Title: Homo sapiens PIGO – GPI ethanolamine phosphate transferase 3, catalytic subunit

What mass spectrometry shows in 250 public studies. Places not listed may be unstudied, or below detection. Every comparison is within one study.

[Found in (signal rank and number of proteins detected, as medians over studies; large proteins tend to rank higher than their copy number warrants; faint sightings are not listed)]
- aortic smooth muscle cells | rank 820 of 5300 (1 study)
- NCI-H660 cells | rank 1400 of 9500 (1 study)
- PEO1 cells | rank 1200 of 6300 (1 study)
- bone marrow plasma cells | rank 1100 of 3900 (1 study)
- D283 Med cells | rank 1900 of 9600 (1 study)
- diffuse intrinsic pontine glioma cells | rank 1400 of 3800 (1 study)
- NUGC-4 cells | rank 1200 of 2300 (1 study)
- brain | rank 2000 of 6300 (1 study)
- glioblastoma | rank 2300 of 8300 (2 studies, 1500 to 3200)
- A549 cells (Homo sapiens with Influenza A virus) | rank 2500 of 8800 (2 studies, 1200 to 3900)
- KM12 cells | rank 2200 of 6700 (1 study)
- induced hepatocytes | rank 2200 of 5900 (1 study)
- A549 cells (Homo sapiens with Human adenovirus C serotype 5) | rank 2400 of 5600 (1 study)
- olfactory neuroepithelial cells | rank 1800 of 2900 (1 study)
- OV231 cells | rank 2800 of 7200 (1 study)
- LGG275 astrocytoma cells | rank 2500 of 5300 (1 study)
- SW1463 cells | rank 3200 of 8600 (1 study)
- PANC-1 cells | rank 3100 of 8400 (3 studies, 1700 to 6000)
- patient-derived tumoroids | rank 2800 of 6600 (1 study)
- exocrine pancreas | rank 2900 of 6700 (1 study)
- skin tumor | rank 2900 of 6500 (1 study)
- LS1034 cells | rank 3200 of 7900 (1 study)
- N/TERT-1 keratinocytes | rank 3000 of 6900 (1 study)
- PC-3 cells | rank 3500 of 9000 (1 study)
- OE33 cells | rank 2700 of 5500 (1 study)
- breast tumor | rank 2500 of 4600 (1 study)
- nasal mucosa | rank 2400 of 4000 (1 study)
- KYSE-270 cells | rank 3400 of 8300 (1 study)
- intestinal epithelial cell monolayers | rank 2800 of 5500 (1 study)
- A375 cells | rank 3500 of 8000 (2 studies, 3300 to 3700)
- organotypic epidermis | rank 3200 of 6700 (1 study)
- articular chondrocytes | rank 3300 of 7200 (1 study)
- OVCAR-3 cells | rank 3700 of 8700 (2 studies, 2300 to 5100)
- sperm | rank 2800 of 5000 (3 studies, 2700 to 3500)
- colorectal tumor | rank 3600 of 8000 (2 studies, 890 to 6300)
- intestinal organoid monolayers (Homo sapiens with microbial community) | rank 3200 of 6300 (1 study)
- H441 cells | rank 3600 of 7700 (2 studies, 3400 to 3700)
- iPSC-derived endothelial cells | rank 3300 of 6700 (1 study)
- dermal fibroblasts | rank 3400 of 7100 (2 studies, 2300 to 4600)
- jejunal enteroids | rank 3400 of 6700 (1 study)
- BT-474 cells | rank 3700 of 7700 (2 studies, 3100 to 4200)
- enteroids | rank 3300 of 6300 (1 study)
- bone marrow mesenchymal stem cells | rank 2700 of 4000 (1 study)
- hepatocytes | rank 3000 of 5200 (2 studies, 3000 to 3100)
- MDA-MB-468 cells | rank 3500 of 6700 (3 studies, 2500 to 3700)
- proximal tubular epithelial cells | rank 3400 of 6400 (1 study)
- bile duct | rank 2900 of 4600 (1 study)
- Kasumi-1 cells | rank 2900 of 4500 (1 study)
- DU145 cells | rank 3400 of 6200 (2 studies, 3200 to 3600)
- MM.1S cells | rank 3300 of 5700 (2 studies, 2100 to 4400)
- colorectal cancer organoids | rank 3500 of 6300 (2 studies, 2800 to 4100)
- cortical organoids | rank 3000 of 4900 (1 study)
- A549 cells | rank 3700 of 7200 (15 studies, middle half 3400 to 4200)
- CD4+ T cells | rank 3800 of 7700 (1 study)
- NCI-H929 cells | rank 4100 of 8500 (1 study)
- liver | rank 3400 of 6000 (4 studies, 570 to 4900)
- cultured breast cell line | rank 3700 of 6900 (1 study)
- jejunal mucosa | rank 3600 of 6400 (1 study)
- induced pluripotent stem cells | rank 4000 of 7800 (5 studies, 2700 to 6400)
- pancreatic islets | rank 3400 of 5800 (2 studies, 3100 to 3700)
- mesenchymal stem cells | rank 3700 of 6800 (1 study)
- A549-ACE2 cells (Homo sapiens with Severe acute respiratory syndrome-related coronavirus) | rank 3400 of 5700 (1 study)
- HMy2.C1R cells | rank 4000 of 7700 (1 study)
- SK-MEL-28 cells | rank 4700 of 11000 (1 study)
- cultured cancer cells | rank 4200 of 8300 (1 study)
- LNCaP cells | rank 3700 of 6400 (4 studies, 2300 to 3900)
- SUM159PT cells | rank 3700 of 6400 (2 studies, 3200 to 4200)
- THP-1 cells | rank 3200 of 4800 (1 study)
- MCF7 cells | rank 4100 of 7800 (7 studies, 3300 to 5300)
- BE(2)-C cells | rank 4000 of 7400 (1 study)
- transplanted colon organoids | rank 3800 of 6700 (1 study)
- A673 cells | rank 3700 of 6300 (1 study)
- PSN1 cells | rank 4400 of 8900 (1 study)
- U2OS cells | rank 4300 of 8300 (4 studies, 4000 to 5000)
- prostate cancer organoids | rank 4000 of 7100 (1 study)
- LNCaP AI cells | rank 3900 of 6700 (1 study)
- EGI-1 cells | rank 3600 of 5800 (1 study)
- heart left ventricle | rank 3500 of 5500 (1 study)
- iPSC-derived macrophages | rank 4600 of 9100 (1 study)
- HEK293 cells | rank 4200 of 7600 (8 studies, middle half 3300 to 4700)
- pancreas | rank 3600 of 5500 (2 studies, 3100 to 4000)
- astrocytes | rank 3600 of 5600 (1 study)
- HPAC cells | rank 3800 of 6100 (1 study)
- keratinocytes | rank 3400 of 4900 (1 study)
- Ishikawa cells | rank 4000 of 6800 (1 study)
- glioma stem cells | rank 4100 of 7000 (1 study)
- pancreatic stroma | rank 3600 of 5300 (1 study)
- astrocytes (Homo sapiens with Severe acute respiratory syndrome coronavirus 2) | rank 3600 of 5600 (1 study)
- A549 cells (Homo sapiens with Simian adenovirus Y25 with Severe acute respiratory syndrome coronavirus 2) | rank 3900 of 6400 (1 study)
- WM239A cells | rank 4100 of 7200 (1 study)
- Flp-In T-REx 293 cells | rank 4500 of 8300 (1 study)
- MCF10A cells | rank 4200 of 7200 (5 studies, 3500 to 4800)
- iPSC-derived cardiomyocytes | rank 4500 of 8500 (2 studies, 3200 to 5900)
- pericytes | rank 4000 of 6500 (1 study)
- adrenal gland | rank 4100 of 6900 (2 studies, 3100 to 5100)
- HEK293T cells | rank 4500 of 8100 (8 studies, middle half 3800 to 4800)
- LS174T cells | rank 3900 of 6000 (1 study)
- jejunal enterocytes | rank 3900 of 6200 (1 study)
- astrocytes (Homo sapiens with Human immunodeficiency virus 1 with Severe acute respiratory syndrome coronavirus 2) | rank 3800 of 5600 (1 study)
- HepG2 cells | rank 4500 of 8000 (6 studies, 3400 to 5000)
- A549-ACE2 cells | rank 3900 of 6000 (2 studies, 3600 to 4300)
- TT cells | rank 4600 of 8100 (1 study)
- LS180 cells | rank 5300 of 11000 (1 study)
- embryonic stem cells | rank 4200 of 6900 (1 study)
- A549-ACE2 cells (Homo sapiens with Severe acute respiratory syndrome coronavirus 2) | rank 4000 of 6000 (2 studies, 3700 to 4200)
- pericytes (Homo sapiens with Severe acute respiratory syndrome coronavirus 2) | rank 4100 of 6500 (1 study)
- SU.86.86 cells | rank 4600 of 7900 (1 study)
- iPSC-derived astrocytes | rank 4200 of 6800 (3 studies, 3300 to 4700)
- hepatic stellate cells | rank 4100 of 6400 (1 study)
- SH-SY5Y cells | rank 4800 of 8400 (7 studies, 1900 to 5800)
- HAP1 cells | rank 4400 of 7100 (5 studies, 3500 to 5500)
- pericytes (Homo sapiens with Human immunodeficiency virus 1 with Severe acute respiratory syndrome coronavirus 2) | rank 4200 of 6500 (1 study)
- cultured adipocytes | rank 4000 of 6000 (1 study)
- DKFZ-BT66 cells | rank 3900 of 5700 (1 study)
- Calu-3 cells (Homo sapiens with Severe acute respiratory syndrome coronavirus 2) | rank 4500 of 7400 (3 studies, 4400 to 5000)
- cervical squamous cell carcinoma cells | rank 4200 of 6300 (1 study)
- OCI-Ly1 cells | rank 4700 of 7900 (1 study)
- colon organoids | rank 4600 of 7500 (1 study)
- placenta barrier model | rank 4400 of 7000 (1 study)
- white matter | rank 4400 of 6900 (1 study)
- skin organoid epidermis | rank 4500 of 7100 (1 study)
- Jurkat cells | rank 5000 of 8800 (2 studies, 4800 to 5200)
- 1321N1 cells | rank 5500 of 11000 (1 study)
- COR-L24 cells | rank 4900 of 8500 (1 study)
- Huh7 cells (Homo sapiens with MERS coronavirus) | rank 4400 of 6900 (1 study)
- cancer cell lines | rank 4400 of 6600 (1 study)
- Calu-3 cells | rank 4600 of 7400 (2 studies, 4300 to 5000)
- HUVEC | rank 4700 of 7700 (2 studies, 4000 to 5400)
- Huh7 cells | rank 4600 of 7300 (4 studies, 3700 to 5700)
- SW480 cells | rank 5100 of 8800 (2 studies, 4500 to 5700)
- OV81.2 cells | rank 4600 of 7200 (1 study)
- colon goblet cells | rank 4500 of 6800 (1 study)
- AsPC-1 cells | rank 4500 of 6700 (1 study)
- ovarian tumor | rank 4800 of 7700 (2 studies, 3700 to 5900)
- urothelial cells (Homo sapiens with BK polyomavirus) | rank 4800 of 7500 (1 study)
- MDA-MB-231 cells | rank 4800 of 7500 (2 studies, 3600 to 5900)
- Caco-2 cells (Homo sapiens with Severe acute respiratory syndrome coronavirus 2) | rank 4700 of 7400 (1 study)
- HT-29 cells | rank 4900 of 8000 (4 studies, 1700 to 5200)
- Caco-2 cells | rank 4700 of 7400 (1 study)
- urothelial cells | rank 4800 of 7500 (1 study)
- T-REx-293 cells | rank 5300 of 8900 (1 study)
- iPSC-derived neural cells | rank 5100 of 8300 (1 study)
- umbilical vein endothelial cells | rank 4500 of 6500 (1 study)
- MFM223 and MDA-MB-231 cells | rank 4700 of 6900 (1 study)
- K029A cells | rank 4600 of 6600 (1 study)
- renal proximal tubular epithelial cells (Homo sapiens with BK polyomavirus) | rank 4900 of 7500 (1 study)
- GAMG cells | rank 4600 of 6600 (1 study)
- A549-hACE2 cells | rank 4600 of 6700 (1 study)
- valve interstitial cells | rank 4900 of 7600 (1 study)
- metastatic pancreatic ductal adenocarcinoma tumor | rank 4700 of 7000 (1 study)
- renal proximal tubular epithelial cells | rank 4900 of 7500 (1 study)
- A549-hACE2 cells (Homo sapiens with Severe acute respiratory syndrome coronavirus 2) | rank 4700 of 6700 (1 study)
- lung | rank 5700 of 9800 (2 studies, 5500 to 5900)
- JJN-3 cells | rank 5300 of 8400 (1 study)
- iPSC-derived retinal pigment epithelium | rank 5000 of 7600 (1 study)
- RC-K8 cells | rank 5100 of 7800 (1 study)
- SNU-C5 cells (Homo sapiens with Escherichia coli) | rank 5500 of 9100 (1 study)
- IMR-90 cells | rank 5000 of 7500 (1 study)
- HCT116 cells | rank 6000 of 11000 (1 study)
- lentoid bodies | rank 5400 of 8700 (1 study)
- DLD-1 cells | rank 5600 of 9300 (2 studies)
- A-498 cells | rank 5000 of 7400 (1 study)
- blood outgrowth endothelial cells | rank 5400 of 8300 (1 study)
- iPSC-derived neuronal cells | rank 5100 of 7600 (1 study)
- HT-1080 cells | rank 5400 of 8500 (2 studies, 5100 to 5700)
- T-ALL cells | rank 5100 of 7500 (1 study)
- induced neurons | rank 5500 of 8700 (2 studies, 4300 to 6800)
- breast | rank 5000 of 7300 (1 study)
- SNU-C5 cells | rank 5300 of 8000 (1 study)
- K562 cells | rank 5300 of 7900 (2 studies, 5100 to 5500)
- iPSC-derived neurons | rank 5300 of 7600 (2 studies, 4800 to 5800)
- lung endothelial cells | rank 5700 of 8500 (1 study)
- prostate cancer cells | rank 6100 of 9600 (1 study)
- kidney endothelial cells | rank 5700 of 8500 (1 study)
- liver endothelial cells | rank 5800 of 8400 (1 study)
- Merkel cell carcinoma xenograft tumor (Homo sapiens with Mus musculus) | rank 6500 of 11000 (1 study)
- brain endothelial cells | rank 5800 of 8500 (1 study)
- prefrontal cortex | rank 5800 of 8500 (1 study)
- aortic endothelial cells | rank 5900 of 8600 (1 study)
- kidney tubular epithelial cells | rank 6400 of 9200 (1 study)

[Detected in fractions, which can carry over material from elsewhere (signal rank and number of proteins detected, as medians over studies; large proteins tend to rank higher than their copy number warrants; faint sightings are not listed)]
- retinal pigment epithelium, mitochondria-enriched fraction | rank 720 of 4100 (1 study)
- plasma cells, cell surface | rank 780 of 3500 (1 study)

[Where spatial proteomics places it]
- endoplasmic reticulum | U2OS cells, liver, HEK293 cells, SGBS adipocytes, THP-1 cells, iNeurons, A549 cells

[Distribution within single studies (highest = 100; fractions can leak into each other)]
- HCC70 cells 100, MCF7 cells 81, HCC1937 cells 68, SK-BR-3 cells 60, down to BT-549 cells 40
- KYSE-270 cells 100, TT cells 51, COR-L24 cells 44, SU.86.86 cells 42
- NOMO-1 cells 100, K562 cells 39, MOLM-16 cells 26

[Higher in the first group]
- osteogenic induction for 14 days vs growth medium (day 0), mock control cells [human ASC/TERT1 adipose-derived mesenchymal stem cells carrying an empty vector]: 2.6x (n=3)
- day 70 vs day 0 of differentiation [human cerebral organoids derived from stem cells]: 1.4x (n=4)
- day 120 vs day 0 of differentiation [human cerebral organoids derived from stem cells]: 1.8x (n=4)
- auxin-induced UPF1 depletion (24 h) vs DMSO [human HCT116 cells with auxin-inducible degron-tagged UPF1]: 1.6x (n=4)
- HCMV infection (48 h) vs mock, in wild-type cells [human HFF-1 foreskin fibroblasts]: quantified only in WT HCMV 48h (n=4)
- Torin2 (24 h) vs DMSO [human HMC3 microglial cells]: 1.5x (n=3)
- RSL3 vs vehicle (DMSO) [human HT-1080 fibrosarcoma cells]: 1.3x (n=3)
- induced hepatocytes vs iPSCs, both control [induced hepatocytes differentiated from human iPSCs in culture vs human induced pluripotent stem cells]: 1.6x (n=5)
- Ngn2-induced neurons (18 days) vs hiPSCs [human hiPSC-derived Ngn2-induced neurons vs human hiPSCs]: 3.1x (n=2)
- day 2 vs day 0 of neuronal differentiation [H9 human embryonic stem cells differentiating into induced neurons by NGN2 induction]: 1.4x (n=2)
- ATG12 knockout vs wild type [human H9 embryonic stem cell-derived induced neurons at day 20 of differentiation]: 1.4x (n=4)
- day 7 of neuronal induction vs undifferentiated iPSCs [human iPSC-derived cells carrying doxycycline-inducible NGN2, cultured feeder-free]: 1.8x (n=3)
- day 14 of neuronal induction vs undifferentiated iPSCs [human iPSC-derived cells carrying doxycycline-inducible NGN2, cultured feeder-free]: 1.8x (n=3)
- day 17 of differentiation vs day 0 [human induced pluripotent stem cells differentiated into keratinocytes in culture]: 3.3x (n=5)
- day 3 of neuronal differentiation vs undifferentiated iPSCs [human KOLF2.1J iPSCs differentiated into neurons in culture]: 1.8x (n=5)
- day 7 of neuronal differentiation vs undifferentiated iPSCs [human KOLF2.1J iPSCs differentiated into neurons in culture]: 1.7x (n=5)
- day 21 of neuronal differentiation vs undifferentiated iPSCs [human KOLF2.1J iPSCs differentiated into neurons in culture]: 1.6x (n=5)
- day 17 of differentiation vs day 0 iPSCs [human Ff-I01 iPSCs differentiated into hepatocyte-like cells in 2D culture]: 4.7x (n=2)
- hepatocellular carcinoma tumor vs adjacent non-tumor tissue [liver tissue from patients with hepatocellular carcinoma]: 2.2x (n=124)
- stimulation (anti-CD3/CD28, IL-12, IL-18, 18 h) vs IL-2 only [IL-2 expanded human MAIT cells isolated from blood and cultured]: 2.3x (n=4)
- day 8 vs day 0 of neuronal induction, 2D culture [human ReNcell neural stem cells differentiated into neurons]: 1.3x (n=2)
- day 18 vs day 0 of neuronal induction, 2D culture [human ReNcell neural stem cells differentiated into neurons]: 1.6x (n=2)
- day 18 vs day 0 of neuronal induction, 3D culture [human ReNcell neural stem cells differentiated into neurons]: 1.6x (n=2)
- rosiglitazone vs DMSO (8 days) [in vitro differentiated human SGBS adipocytes]: 1.5x (n=3)
- differentiated vs undifferentiated, wild type [human SH-SY5Y neuroblastoma cells]: 1.9x (n=3)
- PMA-differentiated M0 macrophages vs undifferentiated THP-1 monocytes [PMA-differentiated human THP-1 macrophages vs human THP-1 cells]: 2.6x (n=3)
- DON vs untreated [human U937 promonocytic cells]: 2x (n=3)
- DON plus prostratin vs untreated [human U937 promonocytic cells]: 1.8x (n=3)

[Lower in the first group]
- 22Rv1 prostate cancer cells vs benign RWPE-1 cells, both in MEM [human 22Rv1 prostate cancer cells vs human RWPE-1 benign prostate epithelial cells]: 2x (n=3)
- Torin vs DMSO [cultured human cells (FamC set)]: 1.3x (n=4)
- Torin vs DMSO [cultured human cells (FamB set)]: 1.3x (n=4)
- iPSC 201B7 vs parental dermal fibroblasts [human induced pluripotent stem cells 201B7 vs human dermal fibroblasts HDF1388 in culture]: 2.1x (n=3)
- long-term estrogen-deprived (LTED) vs parental, both serum-starved and unstimulated [human MCF7 breast cancer cells]: 2x (n=3)
- long-term estrogen-deprived (LTED) cells in their own estrogen-free medium vs parental cells in normal medium [human MCF7 breast cancer cells]: 1.8x (n=3)
- long-term estrogen deprivation vs parental regular medium [human MCF7 breast cancer cells]: 1.8x (n=3)
- PLXNB2 siRNA knockdown vs control siRNA, both as clusters [human MDA-MB-231 breast cancer cells]: 2.4x (n=3)
- PC3 prostate cancer cells vs benign RWPE-1 cells, both in MEM [human PC3 prostate cancer cells vs human RWPE-1 benign prostate epithelial cells]: 1.5x (n=3)
- 10 µM TBBPA vs DMSO (4 days) [in vitro differentiated human SGBS adipocytes]: 2.9x (n=4)
- 10 µM TCBPA vs DMSO (4 days) [in vitro differentiated human SGBS adipocytes]: 1.8x (n=4)
- 10 µM TCBPA vs DMSO (8 days) [in vitro differentiated human SGBS adipocytes]: 4x (n=4)

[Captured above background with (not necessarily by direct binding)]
- HA-SARS-CoV-2 NSP6 pull-down vs control pull-down [anti-HA pull-downs from human A549 cells expressing HA-tagged viral proteins]: quantified only in SARS2 NSP6 (n=4)
- TXNDC15-GFP pull-down vs control IP [GFP pull-downs from human cultured epithelial cells]: 11x (n=2)
- SLC6A8 wild-type pull-down vs GFP alone [Strep-Tactin pull-downs from human HEK293 Jump-In cells expressing Strep-HA tagged bait]: quantified only in SLC6A8 WT (n=2)
- GPER1-APEX2 proximity labelling vs APEX2-NES control [streptavidin pull-downs of biotinylated proteins from human HEK293T cells transiently expressing APEX2 fusion proteins]: 4.7x (n=3)
- GPER1-APEX2 with estradiol vs APEX2-NES control [streptavidin pull-downs of biotinylated proteins from human HEK293T cells transiently expressing APEX2 fusion proteins]: 4.1x (n=3)
- PLD3-FLAG pull-down vs untagged PLD3 control [anti-FLAG pull-downs from human HEK293T cells co-expressing PLD3 and FICD]: quantified only in PLD3-FLAG bait (n=3)
- EMC1-myc (Bpa variants) pull-down vs empty vector control [anti-myc pull-downs from human HEK293T cells]: 6x (n=4)
- TurboID-TMEM120A vs TurboID-NES [streptavidin pull-downs from ER membrane fractions of human HEK293T cells treated with oleic acid]: 4.6x (n=3)
- IFNAR1-TurboID vs Lyn11-GFP-TurboID, no IFN-α2 [streptavidin pull-downs of biotinylated proteins from human MRC-5/hTERT lung fibroblasts expressing TurboID fusions]: quantified only in IFNAR1 0 min (n=2)
- IFNAR1-TurboID vs Lyn11-GFP-TurboID, both with IFN-α2 for 20 min [streptavidin pull-downs of biotinylated proteins from human MRC-5/hTERT lung fibroblasts expressing TurboID fusions]: quantified only in IFNAR1 20 min (n=3)
- IFNAR1-TurboID vs Lyn11-GFP-TurboID, both with IFN-α2 for 60 min [streptavidin pull-downs of biotinylated proteins from human MRC-5/hTERT lung fibroblasts expressing TurboID fusions]: quantified only in IFNAR1 60 min (n=3)
- HILPDA-TurboID pull-down vs NES-TurboID pull-down [streptavidin pull-downs from human RCC4 clear cell renal carcinoma cells expressing TurboID fusions]: quantified only in HILPDA bait (n=2)

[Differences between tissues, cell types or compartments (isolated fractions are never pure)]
- isolated cerebral vessels vs bulk cortical tissue [cortical brain tissue of healthy adult humans]: 2.2x higher (n=4)
- liver sinusoidal endothelial cells vs hepatocytes [Homo sapiens]: 3.9x lower (n=3)